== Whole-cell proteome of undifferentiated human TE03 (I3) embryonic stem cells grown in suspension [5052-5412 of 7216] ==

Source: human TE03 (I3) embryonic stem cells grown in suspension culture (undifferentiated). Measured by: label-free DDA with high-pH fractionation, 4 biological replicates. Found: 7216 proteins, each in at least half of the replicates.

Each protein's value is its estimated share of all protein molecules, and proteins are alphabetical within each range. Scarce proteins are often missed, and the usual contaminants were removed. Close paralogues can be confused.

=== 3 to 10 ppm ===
- ATP-binding cassette sub-family B member 10, mitochondrial (ABCB10) [Q9NRK6]
- Tyrosine-protein kinase ABL1 (ABL1) [P00519]
- BRCA1-A complex subunit Abraxas 1 (ABRAXAS1) [Q6UWZ7]
- Beta-actin-like protein 2 (ACTBL2) [Q562R1]
- Actin-related protein 8 (ACTR8) [Q9H981]
- Disintegrin and metalloproteinase domain-containing protein 17 (ADAM17) [P78536]
- Disintegrin and metalloproteinase domain-containing protein 9 (ADAM9) [Q13443]
- Adhesion G-protein coupled receptor G2 (ADGRG2) [Q8IZP9]
- CD166 antigen (ALCAM) [Q13740]
- Dol-P-Glc:Glc(2)Man(9)GlcNAc(2)-PP-Dol alpha-1,2-glucosyltransferase (ALG10/ALG10B) [Q5BKT4]
- ANK3 [A0A087WUY3]
- Apoptotic protease-activating factor 1 (APAF1) [O14727]
- Amyloid beta precursor like protein 2 (APLP2) [Q06481]
- Brefeldin A-inhibited guanine nucleotide-exchange protein 2 (ARFGEF2) [Q9Y6D5]
- Rho GTPase-activating protein 18 (ARHGAP18) [Q8N392]
- Rho GTPase-activating protein 35 (ARHGAP35) [Q9NRY4]
- Rho guanine nucleotide exchange factor 40 (ARHGEF40) [Q8TER5]
- ADP-ribosylation factor-like protein 2-binding protein (ARL2BP) [Q9Y2Y0]
- ADP-ribosylation factor-like protein 6 (ARL6) [Q9H0F7]
- Arylsulfatase B (ARSB) [P15848]
- ATPase family AAA domain-containing protein 2 (ATAD2) [Q6PL18]
- Cyclic AMP-dependent transcription factor ATF-7 (ATF7) [P17544]
- BAG family molecular chaperone regulator 1 (BAG1) [Q99933]
- BRCA1-associated RING domain protein 1 (BARD1) [Q99728]
- Beclin-1 (BECN1) [Q14457]
- Protein bicaudal D homolog 1 (BICD1) [Q96G01]
- Baculoviral IAP repeat-containing protein 2 (BIRC2) [Q13490]
- Bone morphogenetic protein receptor type-1A (BMPR1A) [P36894]
- Bromodomain-containing protein 1 (BRD1) [O95696]
- Uncharacterized protein C19orf47 (C19orf47) [Q8N9M1]
- Uncharacterized protein C1orf198 (C1orf198) [Q9H425]
- Mitochondrial protein C2orf69 (C2orf69) [Q8N8R5]
- UPF0462 protein C4orf33 (C4orf33) [Q8N1A6]
- Carbonic anhydrase-related protein (CA8) [P35219]
- VWFA and cache domain-containing protein 1 (CACHD1) [Q5VU97]
- Cell adhesion molecule 1 (CADM1) [Q9BY67]
- Calcium-dependent secretion activator 2 (CADPS2) [Q86UW7]
- Calmodulin-lysine N-methyltransferase (CAMKMT) [Q7Z624]
- Guided entry of tail-anchored proteins factor CAMLG (CAMLG) [P49069]
- Protein CASC3 (CASC3) [O15234]
- E3 ubiquitin-protein ligase CBL-C (CBLC) [Q9ULV8]
- Coiled-coil and C2 domain-containing protein 1B (CC2D1B) [Q5T0F9]
- Coiled-coil domain-containing protein 137 (CCDC137) [Q6PK04]
- Coiled-coil domain-containing protein 85C (CCDC85C) [A6NKD9]
- Membrane cofactor protein (CD46) [P15529]
- Cyclin-dependent kinase 17 (CDK17) [Q00537]
- Centromere protein C (CENPC) [Q03188]
- Centromere protein K (CENPK) [Q9BS16]
- Centromere protein U (CENPU) [Q71F23]
- Centromere protein V-like protein 1 (CENPVL1/CENPVL3) [A0A0U1RR11]
- Centrosomal protein of 76 kDa (CEP76) [Q8TAP6]
- Centrosomal protein of 97 kDa (CEP97) [Q8IW35]
- Chromodomain-helicase-DNA-binding protein 2 (CHD2) [O14647]
- Choline kinase alpha (CHKA) [P35790]
- Charged multivesicular body protein 3 (CHMP3) [Q9Y3E7]
- N-chimaerin (CHN1) [P15882]
- Cytosolic iron-sulfur assembly component 3 (CIAO3) [Q9H6Q4]
- Cyclin-dependent kinases regulatory subunit 1 (CKS1B) [P61024]
- H(+)/Cl(-) exchange transporter 7 (CLCN7) [P51798]
- Metal transporter CNNM4 (CNNM4) [Q6P4Q7]
- CCR4-NOT transcription complex subunit 6-like (CNOT6L) [Q96LI5]
- Collagen alpha-2(VI) chain (COL6A2) [P12110]
- COMM domain-containing protein 1 (COMMD1) [Q8N668]
- COMM domain-containing protein 8 (COMMD8) [Q9NX08]
- Cysteine-rich protein 2 (CRIP2) [P52943]
- Casein kinase I isoform gamma-3 (CSNK1G3) [Q9Y6M4]
- CUE domain-containing protein 2 (CUEDC2) [Q9H467]
- D-2-hydroxyglutarate dehydrogenase, mitochondrial (D2HGDH) [Q8N465]
- DDB1- and CUL4-associated factor 11 (DCAF11) [Q8TEB1]
- m7GpppN-mRNA hydrolase (DCP2) [Q8IU60]
- ATP-dependent RNA helicase DDX19B (DDX19B) [Q9UMR2]
- DENN domain-containing protein 4C (DENND4C) [Q5VZ89]
- Desumoylating isopeptidase 1 (DESI1) [Q6ICB0]
- Dehydrodolichyl diphosphate synthase complex subunit DHDDS (DHDDS) [Q86SQ9]
- Short-chain dehydrogenase/reductase 3 (DHRS3) [O75911]
- ATP synthase subunit s, mitochondrial (DMAC2L) [Q99766]
- DnaJ homolog subfamily C member 1 (DNAJC1) [Q96KC8]
- Deoxynucleotidyltransferase terminal-interacting protein 1 (DNTTIP1) [Q9H147]
- Dedicator of cytokinesis protein 11 (DOCK11) [Q5JSL3]
- Protein C-mannosyl-transferase DPY19L1 (DPY19L1) [Q2PZI1]
- Denticleless protein homolog (DTL) [Q9NZJ0]
- Nondiscriminating glutamyl-tRNA synthetase EARS2, mitochondrial (EARS2) [Q5JPH6]
- Endothelin-converting enzyme 1 (ECE1) [P42892]
- Elongation factor 1-alpha 2 (EEF1A2) [Q05639]
- Peroxisomal bifunctional enzyme (EHHADH) [Q08426]
- ETS-related transcription factor Elf-1 (ELF1) [P32519]
- Elongator complex protein 4 (ELP4) [Q96EB1]
- Endosome-associated-trafficking regulator 1 (ENTR1) [Q96C92]
- Separin (ESPL1) [Q14674]
- Transcription factor ETV6 (ETV6) [P41212]
- Nuclease EXOG, mitochondrial (EXOG) [Q9Y2C4]
- Exostosin-like 2 (EXTL2) [Q9UBQ6]
- 40-kDa huntingtin-associated protein (F8A1) [P23610]
- Oxaloacetate tautomerase FAHD1, mitochondrial (FAHD1) [Q6P587]
- Constitutive coactivator of peroxisome proliferator-activated receptor gamma (FAM120B) [Q96EK7]
- Protein FAM76B (FAM76B) [Q5HYJ3]
- E3 ubiquitin-protein ligase FANCL (FANCL) [Q9NW38]
- Fatty acyl-CoA reductase 2 (FAR2) [Q96K12]
- Fibrosin-1-like protein (FBRSL1) [Q9HCM7]
- F-box only protein 28 (FBXO28) [Q9NVF7]
- F-box only protein 3 (FBXO3) [Q9UK99]
- F-box only protein 30 (FBXO30) [Q8TB52]
- Fasciculation and elongation protein zeta-2 (FEZ2) [Q9UHY8]
- FGFR1 oncogene partner 2 (FGFR1OP2) [Q9NVK5]
- FH1/FH2 domain-containing protein 1 (FHOD1) [Q9Y613]
- Focadhesin (FOCAD) [Q5VW36]
- 40S small subunit processome assembly factor 1 (FSAF1) [Q8NDD1]
- RNA-binding protein FXR2 (FXR2) [P51116]
- Gigaxonin (GAN) [Q9H2C0]
- Glycerophosphodiester phosphodiesterase 1 (GDE1) [Q9NZC3]
- Lysophospholipase D GDPD1 (GDPD1) [Q8N9F7]
- Glycosyltransferase 8 domain-containing protein 1 (GLT8D1) [Q68CQ7]
- Guanine nucleotide-binding protein subunit alpha-12 (GNA12) [Q03113]
- Guanine nucleotide-binding protein G(o) subunit alpha (GNAO1) [P09471]
- Golgin subfamily A member 3 (GOLGA3) [Q08378]
- RAB6-interacting golgin (GORAB) [Q5T7V8]
- Glycerophosphocholine phosphodiesterase GPCPD1 (GPCPD1) [Q9NPB8]
- G protein-coupled receptor kinase 6 (GRK6) [P43250]
- GrpE protein homolog 2, mitochondrial (GRPEL2) [Q8TAA5]
- Growth hormone-regulated TBC protein 1 (GRTP1) [Q5TC63]
- Glutathione S-transferase theta-2B (GSTT2B/GSTT2) [P0CG30]
- General transcription factor IIH subunit 1 (GTF2H1) [P32780]
- General transcription factor IIH subunit 4 (GTF2H4) [Q92759]
- Argininosuccinate lyase (H7C0S8)
- HAUS augmin-like complex subunit 5 (HAUS5) [O94927]
- HAUS augmin-like complex subunit 7 (HAUS7) [Q99871]
- HAUS augmin-like complex subunit 8 (HAUS8) [Q9BT25]
- Histone deacetylase 7 (HDAC7) [Q8WUI4]
- Haloacid dehalogenase-like hydrolase domain-containing protein 2 (HDHD2) [Q9H0R4]
- Probable helicase with zinc finger domain (HELZ) [P42694]
- E3 ISG15--protein ligase HERC5 (HERC5) [Q9UII4]
- Holliday junction recognition protein (HJURP) [Q8NCD3]
- Protein Hook homolog 2 (HOOK2) [Q96ED9]
- Protein Hook homolog 3 (HOOK3) [Q86VS8]
- Hippocalcin-like protein 1 (HPCAL1/HPCA) [P37235]
- Type II inositol 1,4,5-trisphosphate 5-phosphatase (INPP5B) [P32019]
- Integrator complex subunit 10 (INTS10) [Q9NVR2]
- Integrator complex subunit 2 (INTS2) [Q9H0H0]
- Integrator complex subunit 8 (INTS8) [Q75QN2]
- Importin-13 (IPO13) [O94829]
- E3 ubiquitin-protein ligase Itchy homolog (ITCH) [Q96J02]
- Integrin alpha-5 (ITGA5) [P08648]
- Inositol 1,4,5-trisphosphate-gated calcium channel ITPR2 (ITPR2) [Q14571]
- Protein Jade-3 (JADE3) [Q92613]
- Transcription factor JunD (JUND) [P17535]
- Kelch repeat and BTB domain-containing protein 11 (KBTBD11) [O94819]
- Kinase D-interacting substrate of 220 kDa (KIDINS220) [Q9ULH0]
- Kinesin-like protein KIF3B (KIF3B) [O15066]
- Neural cell adhesion molecule L1 (L1CAM) [P32004]
- Lysosomal-associated transmembrane protein 4B (LAPTM4B) [Q86VI4]
- Xylosyl- and glucuronyltransferase LARGE2 (LARGE2) [Q8N3Y3]
- La-related protein 6 (LARP6) [Q9BRS8]
- Leukocyte receptor cluster member 1 (LENG1) [Q96BZ8]
- Galectin-8 (LGALS8) [O00214]
- Leucine-rich repeat-containing G-protein coupled receptor 4 (LGR4) [Q9BXB1]
- Protein lin-54 homolog (LIN54) [Q6MZP7]
- Serine/threonine-protein kinase LMTK2 (LMTK2) [Q8IWU2]
- Ligand-dependent nuclear receptor-interacting factor 1 (LRIF1) [Q5T3J3]
- Leucine-rich repeats and immunoglobulin-like domains protein 1 (LRIG1) [Q96JA1]
- Leucine-rich repeat-containing protein 42 (LRRC42) [Q9Y546]
- Tyrosine-protein kinase Lyn (LYN) [P07948]
- LYR motif-containing protein 2 (LYRM2) [Q9NU23]
- Melanoma-associated antigen D4 (MAGED4) [Q96JG8]
- Mitogen-activated protein kinase kinase kinase 4 (MAP3K4) [Q9Y6R4]
- Mitogen-activated protein kinase 6 (MAPK6) [Q16659]
- MAP3K12-binding inhibitory protein 1 (MBIP) [Q9NS73]
- Calcium uniporter regulatory subunit MCUb, mitochondrial (MCUB) [Q9NWR8]
- Mediator of RNA polymerase II transcription subunit 17 (MED17) [Q9NVC6]
- Mediator of RNA polymerase II transcription subunit 27 (MED27) [Q6P2C8]
- tRNA N(3)-cytidine methyltransferase METTL2A (METTL2A) [Q96IZ6]
- MAX gene-associated protein (MGA) [Q8IWI9]
- E3 ubiquitin-protein ligase MGRN1 (MGRN1) [O60291]
- Melanoma inhibitory activity protein 2 (MIA2) [Q96PC5]
- E3 ubiquitin-protein ligase makorin-2 (MKRN2) [Q9H000]
- Neprilysin (MME) [P08473]
- MORC family CW-type zinc finger protein 3 (MORC3) [Q14149]
- M-phase-specific PLK1-interacting protein (MPLKIP) [Q8TAP9]
- 55 kDa erythrocyte membrane protein (MPP1) [Q00013]
- Myosin phosphatase Rho-interacting protein (MPRIP) [Q6WCQ1]
- rRNA methyltransferase 2, mitochondrial (MRM2) [Q9UI43]
- Large ribosomal subunit protein mL52 (MRPL52) [Q86TS9]
- Male-specific lethal 1 homolog (MSL1) [Q68DK7]
- Transcription termination factor 4, mitochondrial (MTERF4) [Q7Z6M4]
- Phosphatidylinositol-3,5-bisphosphate 3-phosphatase MTMR6 (MTMR6) [Q9Y217]
- Unconventional myosin-XIX (MYO19) [Q96H55]
- Unconventional myosin-Vc (MYO5C) [Q9NQX4]
- NEDD4-binding protein 2 (N4BP2) [Q86UW6]
- Neurobeachin-like protein 2 (NBEAL2) [Q6ZNJ1]
- Cytoplasmic protein NCK2 (NCK2) [O43639]
- NEDD4 family-interacting protein 1 (NDFIP1) [Q9BT67]
- Neurofibromin (NF1) [P21359]
- Nuclear factor of activated T-cells 5 (NFAT5) [O94916]
- Nidogen-1 (NID1) [P14543]
- NKAP-like protein (NKAPL/NKAP) [Q5M9Q1]
- NmrA-like family domain-containing protein 1 (NMRAL1) [Q9HBL8]
- Nuclear receptor subfamily 2 group C member 1 (NR2C1) [P13056]
- Nuclear receptor subfamily 6 group A member 1 (NR6A1) [Q15406]
- 7-methylguanosine phosphate-specific 5'-nucleotidase (NT5C3B) [Q969T7]
- Protein N-terminal glutamine amidohydrolase (NTAQ1) [Q96HA8]
- Iron-sulfur cluster transfer protein NUBPL (NUBPL) [Q8TB37]
- Uridine diphosphate glucose pyrophosphatase NUDT14 (NUDT14) [O95848]
- Oxysterol-binding protein-related protein 10 (OSBPL10) [Q9BXB5]
- Oxysterol-binding protein-related protein 1 (OSBPL1A) [Q9BXW6]
- Ubiquitin thioesterase otulin (OTULIN) [Q96BN8]
- PPP2R1A-PPP2R2A-interacting phosphatase regulator 1 (PABIR1) [Q96E09]
- PABIR family member 2 (PABIR2) [Q7Z309]
- Palladin (PALLD) [Q8WX93]
- PAN2-PAN3 deadenylation complex subunit PAN3 (PAN3) [Q58A45]
- PAX-interacting protein 1 (PAXIP1) [Q6ZW49]
- Pre-mRNA cleavage complex 2 protein Pcf11 (PCF11) [O94913]
- [Pyruvate dehydrogenase (acetyl-transferring)] kinase isozyme 1, mitochondrial (PDK1) [Q15118]
- Peroxisomal biogenesis factor 3 (PEX3) [P56589]
- PHD finger protein 10 (PHF10) [Q8WUB8]
- Phosphorylase b kinase regulatory subunit beta (PHKB) [Q93100]
- Phosphatidylinositol 4-kinase beta (PI4KB) [Q9UBF8]
- GPI-anchor transamidase component PIGU (PIGU) [Q9H490]
- E3 ubiquitin-protein ligase Praja-2 (PJA2) [O43164]
- Plakophilin-3 (PKP3) [Q9Y446]
- Phospholipase B-like 1 (PLBD1) [Q6P4A8]
- Pleckstrin homology domain-containing family F member 2 (PLEKHF2) [Q9H8W4]
- Phospholipid phosphatase 1 (PLPP1) [O14494]
- Plexin-B2 (PLXNB2) [O15031]
- Xaa-Arg dipeptidase (PM20D2) [Q8IYS1]
- Polyamine-modulated factor 1 (PMF1) [Q6P1K2]
- Paraneoplastic antigen-like protein 8A (PNMA8A) [Q86V59]
- DNA polymerase iota (POLI) [Q9UNA4]
- Ribonuclease P protein subunit p29 (POP4) [O95707]
- Phosphopantothenoylcysteine decarboxylase (PPCDC) [Q96CD2]
- Neurabin-1 (PPP1R9A) [Q9ULJ8]
- Protein regulator of cytokinesis 1 (PRC1) [O43663]
- Prolyl endopeptidase-like (PREPL) [Q4J6C6]
- Protein kinase C zeta type (PRKCZ) [Q05513]
- Pre-mRNA-splicing factor 18 (PRPF18) [Q99633]
- Pre-mRNA-processing factor 40 homolog B (PRPF40B) [Q6NWY9]
- Prostate tumor-overexpressed gene 1 protein (PTOV1) [Q86YD1]
- Pseudouridine-5'-phosphatase (PUDP) [Q08623]
- Pumilio homolog 2 (PUM2) [Q8TB72]
- Glycogen phosphorylase, muscle form (PYGM) [P11217]
- Ras-related protein Rab-39A (RAB39A) [Q14964]
- Ras-related protein Rab-3A (RAB3A) [P20336]
- Rab GTPase-binding effector protein 2 (RABEP2) [Q9H5N1]
- RalA-binding protein 1 (RALBP1) [Q15311]
- Ral GTPase-activating protein subunit beta (RALGAPB) [Q86X10]
- Rap1 GTPase-activating protein 2 (RAP1GAP2) [Q684P5]
- Ras GTPase-activating protein 2 (RASA2) [Q15283]
- Ribonucleoprotein PTB-binding 2 (RAVER2) [Q9HCJ3]
- RB1-inducible coiled-coil protein 1 (RB1CC1) [Q8TDY2]
- Probable RNA-binding protein 23 (RBM23) [Q86U06]
- RNA-binding protein 24 (RBM24/RBM38) [Q9BX46]
- RNA-binding protein 45 (RBM45) [Q8IUH3]
- Calcipressin-3 (RCAN3) [Q9UKA8]
- Receptor expression-enhancing protein 2 (REEP2) [Q9BRK0]
- N-acylglucosamine 2-epimerase (RENBP) [P51606]
- Riboflavin kinase (RFK) [Q969G6]
- E3 ubiquitin-protein ligase RFWD3 (RFWD3) [Q6PCD5]
- Chaperone Ric-8B (RIC8B) [Q9NVN3]
- Beta-citrylglutamate synthase B (RIMKLB) [Q9ULI2]
- E3 ubiquitin-protein ligase RING1 (RING1) [Q06587]
- RNA ligase 1 (RLIG1) [Q8N999]
- Rho-related GTP-binding protein RhoN (RND2) [P52198]
- E3 ubiquitin-protein ligase RNF13 (RNF13) [O43567]
- Roundabout homolog 1 (ROBO1) [Q9Y6N7]
- Ras-related GTP-binding protein C (RRAGC/RRAGD) [Q9HB90]
- Ras-related protein R-Ras (RRAS) [P10301]
- Ras-responsive element-binding protein 1 (RREB1) [Q92766]
- Replication termination factor 2 (RTF2) [Q9BY42]
- S100P-binding protein (S100PBP) [Q96BU1]
- Sal-like protein 1 (SALL1) [Q9NSC2]
- Sarcosine dehydrogenase, mitochondrial (SARDH) [Q9UL12]
- Short coiled-coil protein (SCOC) [Q9UIL1]
- Selenoprotein N (SELENON) [Q9NZV5]
- Sentrin-specific protease 3 (SENP3) [Q9H4L4]
- Sentrin-specific protease 6 (SENP6) [Q9GZR1]
- Sentrin-specific protease 8 (SENP8) [Q96LD8]
- Histone-lysine N-methyltransferase SETD1A (SETD1A) [O15047]
- Histone-lysine N-methyltransferase SETD2 (SETD2) [Q9BYW2]
- Sideroflexin-4 (SFXN4) [Q6P4A7]
- SH3 domain-binding protein 4 (SH3BP4) [Q9P0V3]
- Paired amphipathic helix protein Sin3b (SIN3B) [O75182]
- SLAIN motif-containing protein 2 (SLAIN2) [Q9P270]
- Solute carrier family 12 member 7 (SLC12A7) [Q9Y666]
- Solute carrier family 23 member 2 (SLC23A2) [Q9UGH3]
- Solute carrier family 35 member E1 (SLC35E1) [Q96K37]
- Solute carrier family 38 member 10 (SLC38A10) [Q9HBR0]
- Sodium bicarbonate cotransporter 3 (SLC4A7) [Q9Y6M7]
- Sodium/hydrogen exchanger 1 (SLC9A1) [P19634]
- Sodium/hydrogen exchanger 6 (SLC9A6) [Q92581]
- Pre-mRNA-splicing factor SLU7 (SLU7) [O95391]
- Serine/threonine-protein kinase SMG1 (SMG1) [Q96Q15]
- Nonsense-mediated mRNA decay factor SMG9 (SMG9) [Q9H0W8]
- Smad nuclear-interacting protein 1 (SNIP1) [Q8TAD8]
- Cytospin-A (SPECC1L) [Q69YQ0]
- Maspardin (SPG21) [Q9NZD8]
- Signal peptide peptidase-like 2A (SPPL2A) [Q8TCT8]
- Signal peptide peptidase-like 3 (SPPL3) [Q8TCT6]
- Sterol regulatory element-binding protein 2 (SREBF2) [Q12772]
- Protein phosphatase Slingshot homolog 3 (SSH3) [Q8TE77]
- Suppressor of tumorigenicity 14 protein (ST14) [Q9Y5Y6]
- Beta-galactoside alpha-2,6-sialyltransferase 1 (ST6GAL1) [P15907]
- Serine/threonine-protein kinase STK11 (STK11) [Q15831]
- STE20/SPS1-related proline-alanine-rich protein kinase (STK39) [Q9UEW8]
- Suppressor of fused homolog (SUFU) [Q9UMX1]
- Tyrosine-protein kinase SYK (SYK) [P43405]
- Synaptotagmin-6 (SYT6) [Q5T7P8]
- Transforming acidic coiled-coil-containing protein 1 (TACC1) [O75410]
- Transforming acidic coiled-coil-containing protein 2 (TACC2) [O95359]
- Transcriptional adapter 1 (TADA1) [Q96BN2]
- Phosphatidate cytidylyltransferase, mitochondrial (TAMM41) [Q96BW9]
- TBC1 domain family member 7 (TBC1D7) [Q9P0N9]
- Transducin beta-like protein 2 (TBL2) [Q9Y4P3]
- Transcription elongation factor, mitochondrial (TEFM) [Q96QE5]
- Testis-expressed protein 30 (TEX30) [Q5JUR7]
- Trimethylguanosine synthase (TGS1) [Q96RS0]
- tRNA (32-2'-O)-methyltransferase regulator THADA (THADA) [Q6YHU6]
- Thrombospondin-2 (THBS2) [P35442]
- Thiamine-triphosphatase (THTPA) [Q9BU02]
- Rho guanine nucleotide exchange factor TIAM1 (TIAM1) [Q13009]
- TIMELESS-interacting protein (TIPIN) [Q9BVW5]
- Tight junction-associated protein 1 (TJAP1) [Q5JTD0]
- Transmembrane protein 120A (TMEM120A) [Q9BXJ8]
- Transmembrane protein 222 (TMEM222) [Q9H0R3]
- Mechanosensitive cation channel TMEM63B (TMEM63B) [Q5T3F8]
- Transmembrane protein 9B (TMEM9B) [Q9NQ34]
- TATA element modulatory factor (TMF1) [P82094]
- TOM1-like protein 1 (TOM1L1) [O75674]
- DNA topoisomerase 3-beta-1 (TOP3B) [O95985]
- DNA topoisomerase 2-binding protein 1 (TOPBP1) [Q92547]
- Torsin-1A (TOR1A) [O14656]
- Torsin-1B (TOR1B) [O14657]
- Trafficking protein particle complex subunit 9 (TRAPPC9) [Q96Q05]
- Zinc finger protein RFP (TRIM27) [P14373]
- Dolichyl-diphosphooligosaccharide--protein glycosyltransferase subunit TUSC3 (TUSC3) [Q13454]
- Thioredoxin domain-containing protein 15 (TXNDC15) [Q96J42]
- tRNA wybutosine-synthesizing protein 5 (TYW5) [A2RUC4]
- Ubiquitin domain-containing protein 2 (UBTD2) [Q8WUN7]
- Protein unc-13 homolog B (UNC13B) [O14795]
- Ubiquitin carboxyl-terminal hydrolase 25 (USP25) [Q9UHP3]
- Vacuole membrane protein 1 (VMP1) [Q96GC9]
- Intermembrane lipid transfer protein VPS13A (VPS13A) [Q96RL7]
- Vam6/Vps39-like protein (VPS39) [Q96JC1]
- WD repeat-containing protein 13 (WDR13) [Q9H1Z4]
- WD repeat-containing protein 20 (WDR20) [Q8TBZ3]
- WD repeat-containing protein 37 (WDR37) [Q9Y2I8]
- Serine/threonine-protein kinase WNK2 (WNK2) [Q9Y3S1]
- Serine/threonine-protein kinase WNK3 (WNK3) [Q9BYP7]
- Bifunctional 3'-5' exonuclease/ATP-dependent helicase WRN (WRN) [Q14191]
- Protein WWC2 (WWC2) [Q6AWC2]
- 5'-3' exoribonuclease 1 (XRN1) [Q8IZH2]
- Zinc finger and BTB domain-containing protein 3 (ZBTB3) [Q9H5J0]
- Zinc finger CCCH domain-containing protein 8 (ZC3H8) [Q8N5P1]
- Zinc finger FYVE domain-containing protein 16 (ZFYVE16) [Q7Z3T8]
- Zinc finger protein ZIC 3 (ZIC3/ZIC1) [O60481]
- Zinc finger matrin-type protein 4 (ZMAT4) [Q9H898]
- Zinc finger MYM-type protein 1 (ZMYM1) [Q5SVZ6]
- Zinc finger protein 143 (ZNF143) [P52747]
- Zinc finger protein OZF (ZNF146) [Q15072]
- Zinc finger protein 511 (ZNF511) [Q8NB15]
- Zinc finger protein 574 (ZNF574) [Q6ZN55]
- Zinc finger protein 90 (ZNF90) [Q03938]
- Zinc finger protein 93 (ZNF93) [P35789]
- Box C/D snoRNA protein 1 (ZNHIT6) [Q9NWK9]